## EMC4, ER membrane protein complex subunit 4, Drosophila melanogaster

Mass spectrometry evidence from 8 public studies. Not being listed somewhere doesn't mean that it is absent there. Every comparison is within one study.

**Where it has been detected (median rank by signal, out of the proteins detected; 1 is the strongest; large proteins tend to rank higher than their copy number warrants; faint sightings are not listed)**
- prepupa [rank 2200 of 6900 (1 study)]
- S2R+ cells [rank 2000 of 4200 (1 study)]
- testis [rank 2500 of 5700 (1 study)]
- larva [rank 2400 of 5100 (2 studies, 2100 to 2700)]

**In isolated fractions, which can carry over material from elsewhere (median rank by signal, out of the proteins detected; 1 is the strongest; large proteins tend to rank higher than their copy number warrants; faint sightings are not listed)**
- embryo, nucleus [rank 380 of 3600 (1 study)]
- L2-4 cells, soluble nuclear extract [rank 580 of 3800 (1 study)]
- L2-4 cells, membranes [rank 610 of 3900 (1 study)]
- L2-4 cells, final pellet [rank 620 of 3300 (1 study)]
- L2-4 cells, chromatin [rank 980 of 3400 (1 study)]
- S2 cells, lipid droplets [rank 1200 of 4100 (1 study)]

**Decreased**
- P. entomophila infection (16 h) vs uninfected [dissected guts of adult male Drosophila melanogaster]: 1.5x (n=5)
- Fl(2)d knockdown vs lacZ control knockdown [Drosophila S2R+ cells]: 2.2x (n=4)